## Rattus norvegicus C-X-C motif chemokine 2 (Cxcl2)

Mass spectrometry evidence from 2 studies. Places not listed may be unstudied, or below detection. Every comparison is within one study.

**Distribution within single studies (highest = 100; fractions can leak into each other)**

- angiotumoroids 100, microvascular fragment spheroids 31, tumor cell spheroids 5

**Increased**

- angiotumoroid (tumor cells plus microvascular fragments) vs tumor cell spheroid [angiotumoroids of primary rat breast tumor cells co-cultured with adipose-derived microvascular fragments in low-attachment culture vs spheroids of primary rat breast tumor cells grown in low-attachment culture]: 19x (n=4)
- angiotumoroid (tumor cells plus microvascular fragments) vs microvascular fragment spheroid [angiotumoroids of primary rat breast tumor cells co-cultured with adipose-derived microvascular fragments in low-attachment culture vs spheroids of rat adipose-derived microvascular fragments grown in low-attachment culture]: 3.2x (n=4)
- iE-DAP (24 h) vs untreated [rat alveolar macrophage NR8383 cells]: quantified only in iE-DAP (n=4)